**PP_0909 (Imelysin-like domain-containing protein), Pseudomonas putida**

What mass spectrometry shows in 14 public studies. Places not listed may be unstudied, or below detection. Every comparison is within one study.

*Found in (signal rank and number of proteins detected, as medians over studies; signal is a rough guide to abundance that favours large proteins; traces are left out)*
• cultured cells | rank 620 of 2000 (14 studies, middle half 420 to 870)

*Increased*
• L-malate added to D-alanine vs D-alanine alone [engineered Pseudomonas putida KT2440 strain grown in M9 minimal medium]: 1.7x (n=3)
• p-coumarate added to D-alanine and L-malate vs D-alanine and L-malate alone [engineered Pseudomonas putida KT2440 strain grown in M9 minimal medium]: 2x (n=3)
• evolved strain LSM1 vs parental strain JE3692, both in glucose minimal medium [cells of engineered Pseudomonas putida KT2440 strains]: 1.6x (n=4)
• CRISPRi of PP_0812, PP_1769 vs control strain [Pseudomonas putida KT2440 isoprenol-producing CRISPRi strains]: 2x (n=3)
• CRISPRi of PP_0812, PP_4189 vs control strain [Pseudomonas putida KT2440 isoprenol-producing CRISPRi strains]: 2.1x (n=3)
• CRISPRi of PP_0813, PP_0814, PP_1769 vs control strain [Pseudomonas putida KT2440 isoprenol-producing CRISPRi strains]: 1.9x (n=3)
• CRISPRi of PP_0813, PP_0814 vs control strain [Pseudomonas putida KT2440 isoprenol-producing CRISPRi strains]: 2.2x (n=3)
• CRISPRi PP_0368+PP_0812+PP_4189 vs control strain [Pseudomonas putida KT2440 CRISPRi strains engineered for isoprenol production]: 1.7x (n=3)
• CRISPRi PP_0812+PP_2136 vs control strain [Pseudomonas putida KT2440 CRISPRi strains engineered for isoprenol production]: 1.7x (n=3)

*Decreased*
• isoprenol vs no isoprenol [Pseudomonas putida KT2440 strain HGL0640 cultured in M9 glucose medium]: 1.7x (n=3)
• 48 h vs 8 h in deepwell plates [Pseudomonas putida KT2440 engineered strain 2595]: 2x (n=3)

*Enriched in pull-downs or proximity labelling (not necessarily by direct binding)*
• PQQ2 probe vs native PQQ [Pseudomonas putida KT2440 cells labeled in situ and enriched on streptavidin]: 2.2x (n=4)